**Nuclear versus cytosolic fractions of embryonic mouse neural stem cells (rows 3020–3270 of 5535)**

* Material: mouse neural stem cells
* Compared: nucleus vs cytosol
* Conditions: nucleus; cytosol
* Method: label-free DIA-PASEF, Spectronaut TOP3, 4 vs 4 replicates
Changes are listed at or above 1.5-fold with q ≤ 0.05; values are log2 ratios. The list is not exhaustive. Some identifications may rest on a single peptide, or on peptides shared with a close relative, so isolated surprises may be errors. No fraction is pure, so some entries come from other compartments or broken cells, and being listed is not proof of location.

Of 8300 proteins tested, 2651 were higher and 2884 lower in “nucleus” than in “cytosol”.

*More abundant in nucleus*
gene,protein name,log2 fold change,consistent replicates
Clcc1,Chloride channel CLIC-like protein 1,+1.5,4/4
Tm2d2,TM2 domain-containing protein 2,+1.5,4/4
Farp1,"FERM, ARHGEF and pleckstrin domain-containing protein 1",+1.5,4/4
Sh3bp1,SH3 domain-binding protein 1,+1.5,4/4
Taf11,Transcription initiation factor TFIID subunit 11,+1.5,4/4
Scamp4,Secretory carrier-associated membrane protein 4,+1.5,4/4
Znf48,Zinc finger protein 48,+1.5,4/4
Gdpd1,Lysophospholipase D GDPD1,+1.5,4/4
Aurkb,Aurora kinase B,+1.5,4/4
Manea,"Glycoprotein endo-alpha-1,2-mannosidase",+1.5,3/3
Scai,Protein SCAI,+1.5,4/4
Ddx49,Probable ATP-dependent RNA helicase DDX49,+1.5,4/4
Dbt,"Lipoamide acyltransferase component of branched-chain alpha-keto acid dehydrogenase complex, mitochondrial",+1.5,4/4
Slc22a23,Solute carrier family 22 member 23,+1.5,4/4
Angptl2,Angiopoietin-related protein 2,+1.5,4/4
Apcdd1,Protein APCDD1,+1.5,3/3
Znf608,Zinc finger protein 608,+1.5,4/4
Magi2,"Membrane-associated guanylate kinase, WW and PDZ domain-containing protein 2",+1.5,4/4
Ppp1r8,Nuclear inhibitor of protein phosphatase 1,+1.5,4/4
Anapc7,Anaphase-promoting complex subunit 7,+1.5,4/4
Slc6a6,Sodium- and chloride-dependent taurine transporter,+1.5,4/4
Madd,MAP kinase-activating death domain protein,+1.5,4/4
Trp53i11,Tumor protein p53-inducible protein 11,+1.5,4/4
Gde1,Glycerophosphodiester phosphodiesterase 1,+1.5,4/4
Elovl2,Very long chain fatty acid elongase 2,+1.5,4/4
Sirpa,Tyrosine-protein phosphatase non-receptor type substrate 1,+1.5,4/4
Nrn1,Neuritin,+1.5,4/4
Ldb1,LIM domain-binding protein 1,+1.5,4/4
Triobp,TRIO and F-actin-binding protein,+1.5,4/4
Tbp,TATA-box-binding protein,+1.5,4/4
Fmnl3,Formin-like protein 3,+1.5,4/4
Itgb1,Integrin beta-1,+1.5,4/4
Cstf2,Cleavage stimulation factor subunit 2,+1.5,4/4
Zscan21,Zinc finger and SCAN domain-containing protein 21,+1.5,4/4
Taf2,Transcription initiation factor TFIID subunit 2,+1.5,4/4
Fezf2,Fez family zinc finger protein 2,+1.5,4/4
Rbm26,RNA-binding protein 26,+1.5,4/4
Eftud2,116 kDa U5 small nuclear ribonucleoprotein component,+1.5,4/4
Hacd3,Very-long-chain (3R)-3-hydroxyacyl-CoA dehydratase 3,+1.5,4/4
Tspan14,Tetraspanin-14,+1.5,4/4
Erlin1,Erlin-1,+1.5,4/4
Txndc15,Thioredoxin domain-containing protein 15,+1.5,4/4
Smndc1,Survival of motor neuron-related-splicing factor 30,+1.5,4/4
Znf451,E3 SUMO-protein ligase ZNF451,+1.5,4/4
Ncor1,Nuclear receptor corepressor 1,+1.5,4/4
Spen,Msx2-interacting protein,+1.5,4/4
Cenpc,Centromere protein C,+1.5,4/4
Fgfr3,Fibroblast growth factor receptor 3,+1.5,4/4
Acot8,Acyl-coenzyme A thioesterase 8,+1.5,4/4
Rxrb,Retinoic acid receptor RXR-beta,+1.5,4/4
Dnttip1,Deoxynucleotidyltransferase terminal-interacting protein 1,+1.5,4/4
Pigu,GPI-anchor transamidase component PIGU,+1.5,4/4
Ubn2,Ubinuclein-2,+1.5,4/4
Nkain1,Sodium/potassium-transporting ATPase subunit beta-1-interacting protein 1,+1.5,4/4
Ngdn,Neuroguidin,+1.5,4/4
Snrpb2,U2 small nuclear ribonucleoprotein B'',+1.5,4/4
Dennd5b,DENN domain-containing protein 5B,+1.5,4/4
Znf146,Zinc finger protein OZF,+1.5,4/4
Gpaa1,GPI-anchor transamidase component GPAA1,+1.5,4/4
Acd,Adrenocortical dysplasia protein,+1.5,4/4
Gpc1,Glypican-1,+1.5,4/4
Ormdl3,ORM1-like protein 3,+1.5,4/4
Nsdhl,"Sterol-4-alpha-carboxylate 3-dehydrogenase, decarboxylating",+1.5,4/4
Mxra7,Matrix-remodeling-associated protein 7,+1.5,4/4
Gpx7,Glutathione peroxidase 7,+1.5,4/4
Dhrs13,Dehydrogenase/reductase SDR family member 13,+1.5,4/4
Mis12,Protein MIS12 homolog,+1.5,4/4
Numb,Protein numb homolog,+1.5,4/4
Dhcr7,7-dehydrocholesterol reductase,+1.5,4/4
Rab11fip1,Rab11 family-interacting protein 1,+1.5,4/4
Lipt2,"Octanoyl-[acyl-carrier-protein]:protein N-octanoyltransferase LIPT2, mitochondrial",+1.5,4/4
Tcf12,Transcription factor 12,+1.5,4/4
Mad2l1bp,MAD2L1-binding protein,+1.5,4/4
Senp3,Sentrin-specific protease 3,+1.5,4/4
Ccdc15,Coiled-coil domain-containing protein 15,+1.5,4/4
Thrap3,Thyroid hormone receptor-associated protein 3,+1.5,4/4
Cers2,Ceramide synthase 2,+1.5,4/4
Itpr1,"Inositol 1,4,5-trisphosphate-gated calcium channel ITPR1",+1.5,4/4
Taf9,Transcription initiation factor TFIID subunit 9,+1.5,4/4
Ints15,Integrator complex subunit 15,+1.5,4/4
Tmem41a,Transmembrane protein 41A,+1.5,3/3
Prxl2a,Peroxiredoxin-like 2A,+1.5,4/4
Fundc1,FUN14 domain-containing protein 1,+1.5,4/4
Tmed2,Transmembrane emp24 domain-containing protein 2,+1.5,4/4
Dnm3,Dynamin-3,+1.5,4/4
E2f6,Transcription factor E2F6,+1.5,4/4
E2f3,Transcription factor E2F3,+1.5,4/4
Iws1,Protein IWS1 homolog,+1.5,4/4
Ube2j1,Ubiquitin-conjugating enzyme E2 J1,+1.5,4/4
Znf346,Zinc finger protein 346,+1.5,4/4
Get1,Guided entry of tail-anchored proteins factor 1,+1.5,4/4
Inava,Innate immunity activator protein,+1.5,2/2
Aqr,RNA helicase aquarius,+1.5,4/4
Sco2,"Protein SCO2 homolog, mitochondrial",+1.5,4/4
Sap130,Histone deacetylase complex subunit SAP130,+1.5,4/4
Jam3,Junctional adhesion molecule C,+1.5,4/4
Adam10,Disintegrin and metalloproteinase domain-containing protein 10,+1.5,4/4
Shroom4,Protein Shroom4,+1.5,3/3
Gli2,Zinc finger protein GLI2,+1.5,4/4
Bclaf3,BCLAF1 and THRAP3 family member 3,+1.5,4/4
Farp2,"FERM, ARHGEF and pleckstrin domain-containing protein 2",+1.5,4/4
Tars2,"Threonine--tRNA ligase, mitochondrial",+1.5,4/4
Fam234a,Protein FAM234A,+1.5,4/4
Tram1l1,Translocating chain-associated membrane protein 1-like 1,+1.5,3/3
Arln,Sarcoplasmic/endoplasmic reticulum calcium ATPase regulator ARLN,+1.5,4/4
Foxm1,Forkhead box protein M1,+1.5,4/4
Pou2f1,"POU domain, class 2, transcription factor 1",+1.5,4/4
Creb5,Cyclic AMP-responsive element-binding protein 5,+1.5,4/4
Ncstn,Nicastrin,+1.5,4/4
Ebp,"3-beta-hydroxysteroid-Delta(8),Delta(7)-isomerase",+1.5,3/3
Dsn1,Kinetochore-associated protein DSN1 homolog,+1.5,4/4
Aptx,Aprataxin,+1.5,4/4
Ilf3,Interleukin enhancer-binding factor 3,+1.5,4/4
Slu7,Pre-mRNA-splicing factor SLU7,+1.5,4/4
Med17,Mediator of RNA polymerase II transcription subunit 17,+1.5,4/4
Cactin,Splicing factor Cactin,+1.5,4/4
Slx4ip,Protein SLX4IP,+1.4,4/4
Tspan15,Tetraspanin-15,+1.4,3/3
Agrn,Agrin,+1.4,4/4
Unc50,Protein unc-50 homolog,+1.4,3/3
Mfap3,Microfibril-associated glycoprotein 3,+1.4,3/3
Aen,Apoptosis-enhancing nuclease,+1.4,4/4
Sav1,Protein salvador homolog 1,+1.4,4/4
Dipk1b,Divergent protein kinase domain 1B,+1.4,4/4
Rprd1a,Regulation of nuclear pre-mRNA domain-containing protein 1A,+1.4,4/4

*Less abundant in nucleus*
symbol,description,log2 fold change,consistent replicates
Pir,Pirin,-1.9,4/4
Snx12,Sorting nexin-12,-1.9,4/4
Birc6,Dual E2 ubiquitin-conjugating enzyme/E3 ubiquitin-protein ligase BIRC6,-1.9,4/4
Pitpnc1,Cytoplasmic phosphatidylinositol transfer protein 1,-1.9,4/4
Pik3r2,Phosphatidylinositol 3-kinase regulatory subunit beta,-1.9,4/4
Ybx3,Y-box-binding protein 3,-1.9,4/4
Prrc2b,Protein PRRC2B,-1.9,4/4
Amph,Amphiphysin,-1.9,3/3
Htatsf1,17S U2 SnRNP complex component HTATSF1,-1.9,4/4
Itpk1,Inositol-tetrakisphosphate 1-kinase,-1.9,4/4
Usp8,Ubiquitin carboxyl-terminal hydrolase 8,-1.9,4/4
Wbp2,WW domain-binding protein 2,-1.9,3/3
Cog7,Conserved oligomeric Golgi complex subunit 7,-1.9,4/4
Rpl23,Large ribosomal subunit protein uL14,-1.9,4/4
Ubac1,Ubiquitin-associated domain-containing protein 1,-1.9,4/4
Rps9,Small ribosomal subunit protein uS4,-1.9,4/4
Bag6,Large proline-rich protein BAG6,-1.9,4/4
Slbp,Histone RNA hairpin-binding protein,-1.9,4/4
Rilpl1,RILP-like protein 1,-1.9,4/4
Stk3,Serine/threonine-protein kinase 3,-1.9,4/4
Spats2,Spermatogenesis-associated serine-rich protein 2,-1.9,4/4
Snf8,Vacuolar-sorting protein SNF8,-1.9,4/4
Braf,Serine/threonine-protein kinase B-raf,-1.9,2/2
Ric8b,Chaperone Ric-8B,-1.9,3/3
Cbl,E3 ubiquitin-protein ligase CBL,-1.9,4/4
Spag7,Sperm-associated antigen 7,-1.9,4/4
Tpm3,Tropomyosin alpha-3 chain,-1.9,4/4
Mettl13,eEF1A lysine and N-terminal methyltransferase,-1.9,4/4
Otub2,Ubiquitin thioesterase OTUB2,-1.9,4/4
Hid1,Protein HID1,-1.9,3/3
Dhdh,"Trans-1,2-dihydrobenzene-1,2-diol dehydrogenase",-1.9,2/2
Igf2bp3,Insulin-like growth factor 2 mRNA-binding protein 3,-1.9,4/4
Pip4k2c,Phosphatidylinositol 5-phosphate 4-kinase type-2 gamma,-1.9,4/4
G3bp1,Ras GTPase-activating protein-binding protein 1,-1.9,4/4
Etf1,Eukaryotic peptide chain release factor subunit 1,-1.9,4/4
Ccdc43,Coiled-coil domain-containing protein 43,-1.9,4/4
Zc3hav1l,Zinc finger CCCH-type antiviral protein 1-like,-1.9,4/4
Farsa,Phenylalanine--tRNA ligase alpha subunit,-1.9,4/4
Ssh2,Protein phosphatase Slingshot homolog 2,-1.9,4/4
Midn,Midnolin,-1.9,4/4
Myo5a,Unconventional myosin-Va,-1.9,4/4
Ube2e1,Ubiquitin-conjugating enzyme E2 E1,-1.9,4/4
Dgcr8,Microprocessor complex subunit DGCR8,-1.9,4/4
Prrc1,Protein PRRC1,-1.9,4/4
Drg1,Developmentally-regulated GTP-binding protein 1,-1.9,4/4
Brcc3,Lys-63-specific deubiquitinase BRCC36,-1.9,4/4
Smg9,Nonsense-mediated mRNA decay factor SMG9,-1.9,4/4
Elp4,Elongator complex protein 4,-1.9,4/4
Msto1,Protein misato homolog 1,-1.9,4/4
Arpc2,Actin-related protein 2/3 complex subunit 2,-1.9,4/4
Tbc1d8b,TBC1 domain family member 8B,-1.9,4/4
Atcay,Caytaxin,-1.8,3/3
Yap1,Transcriptional coactivator YAP1,-1.8,4/4
Sfrp1,Secreted frizzled-related protein 1,-1.8,4/4
Gprasp2,G-protein coupled receptor-associated sorting protein 2,-1.8,4/4
Ybx1,Y-box-binding protein 1,-1.8,4/4
Dcp1a,mRNA-decapping enzyme 1A,-1.8,4/4
Mex3c,RNA-binding E3 ubiquitin-protein ligase MEX3C,-1.8,4/4
Rabgap1l,Rab GTPase-activating protein 1-like,-1.8,3/3
Stard5,StAR-related lipid transfer protein 5,-1.8,3/3
Rnf214,RING finger protein 214,-1.8,4/4
Tagln2,Transgelin-2,-1.8,4/4
Gemin8,Gem-associated protein 8,-1.8,4/4
Ap1s1,AP-1 complex subunit sigma-1A,-1.8,4/4
Dcaf10,DDB1- and CUL4-associated factor 10,-1.8,3/3
Aven,Cell death regulator Aven,-1.8,4/4
Etnk1,Ethanolamine kinase 1,-1.8,3/3
Bub1,Mitotic checkpoint serine/threonine-protein kinase BUB1,-1.8,4/4
Wnk3,Serine/threonine-protein kinase WNK3,-1.8,4/4
Cadps,Calcium-dependent secretion activator 1,-1.8,4/4
Rem2,GTP-binding protein REM 2,-1.8,2/2
Atxn2l,Ataxin-2-like protein,-1.8,4/4
Def8,Differentially expressed in FDCP 8,-1.8,3/3
Cops7b,COP9 signalosome complex subunit 7b,-1.8,4/4
Rangrf,Ran guanine nucleotide release factor,-1.8,3/3
Gga1,ADP-ribosylation factor-binding protein GGA1,-1.8,4/4
Eml4,Echinoderm microtubule-associated protein-like 4,-1.8,4/4
Naa11,N-alpha-acetyltransferase 11,-1.8,4/4
Tecpr1,Tectonin beta-propeller repeat-containing protein 1,-1.8,3/3
Eif5,Eukaryotic translation initiation factor 5,-1.8,4/4
Gps1,COP9 signalosome complex subunit 1,-1.8,4/4
Csrp2,Cysteine and glycine-rich protein 2,-1.8,4/4
Sub1,Activated RNA polymerase II transcriptional coactivator p15,-1.8,4/4
Vps35l,VPS35 endosomal protein-sorting factor-like,-1.8,4/4
Rrm2,Ribonucleoside-diphosphate reductase subunit M2,-1.8,4/4
Tbk1,Serine/threonine-protein kinase TBK1,-1.8,4/4
Eif2ak4,eIF-2-alpha kinase GCN2,-1.8,4/4
Sec23b,Protein transport protein Sec23B,-1.8,4/4
Ncoa2,Nuclear receptor coactivator 2,-1.8,4/4
G3bp2,Ras GTPase-activating protein-binding protein 2,-1.8,4/4
Psmd10,26S proteasome non-ATPase regulatory subunit 10,-1.8,4/4
Ap3b2,AP-3 complex subunit beta-2,-1.8,4/4
Zyg11b,Protein zyg-11 homolog B,-1.8,4/4
Zw10,Centromere/kinetochore protein zw10 homolog,-1.8,4/4
Heatr5b,HEAT repeat-containing protein 5B,-1.8,4/4
Ak6,Adenylate kinase isoenzyme 6,-1.8,2/2
Stk11,Serine/threonine-protein kinase STK11,-1.8,3/3
Lrrc8b,Volume-regulated anion channel subunit LRRC8B,-1.8,4/4
Nudcd3,NudC domain-containing protein 3,-1.8,4/4
Chek2,Serine/threonine-protein kinase Chk2,-1.8,4/4
Casc3,Protein CASC3,-1.8,4/4
Map2k1,Dual specificity mitogen-activated protein kinase kinase 1,-1.8,4/4
Itpkc,Inositol-trisphosphate 3-kinase C,-1.8,3/3
Bola2,BolA-like protein 2,-1.8,2/2
Dvl2,Segment polarity protein dishevelled homolog DVL-2,-1.8,4/4
Rpl14,Large ribosomal subunit protein eL14,-1.8,4/4
Nek7,Serine/threonine-protein kinase Nek7,-1.8,4/4
Rpl11,Large ribosomal subunit protein uL5,-1.8,4/4
Rabgef1,Rab5 GDP/GTP exchange factor,-1.8,4/4
Cryzl1,Quinone oxidoreductase-like protein 1,-1.8,4/4
Ap5z1,AP-5 complex subunit zeta-1,-1.8,3/3
Actr3,Actin-related protein 3,-1.8,4/4
Nek1,Serine/threonine-protein kinase Nek1,-1.8,4/4
Vps11,Vacuolar protein sorting-associated protein 11 homolog,-1.8,4/4
Dynlrb1,Dynein light chain roadblock-type 1,-1.8,4/4
Rabggtb,Geranylgeranyl transferase type-2 subunit beta,-1.8,4/4
Hjurp,Holliday junction recognition protein,-1.8,4/4
Spg21,Maspardin,-1.8,4/4
Pus7l,Pseudouridylate synthase PUS7L,-1.8,3/3
Ap1b1,AP-1 complex subunit beta-1,-1.8,4/4
Shank3,SH3 and multiple ankyrin repeat domains protein 3,-1.8,4/4
Q3U6N9,UPF0488 protein C8orf33 homolog,-1.8,4/4
Zc2hc1a,Zinc finger C2HC domain-containing protein 1A,-1.8,4/4
Cdc42bpa,Serine/threonine-protein kinase MRCK alpha,-1.8,4/4
FAM120A,Constitutive coactivator of PPAR-gamma-like protein 1,-1.8,4/4
Kif15,Kinesin-like protein KIF15,-1.8,4/4